Title: TOE1, Target of EGR1, exonuclease in Gallus gallus

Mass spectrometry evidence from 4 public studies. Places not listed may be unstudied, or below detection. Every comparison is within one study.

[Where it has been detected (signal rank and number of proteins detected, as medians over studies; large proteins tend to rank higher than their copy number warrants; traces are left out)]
  bursa of Fabricius (Gallus gallus with Reticuloendotheliosis virus): #2900 of 5600 (1 study)
  midbrain: #3300 of 5800 (1 study)
  DT40 cells: #3300 of 5100 (2 studies, 2900 to 3700)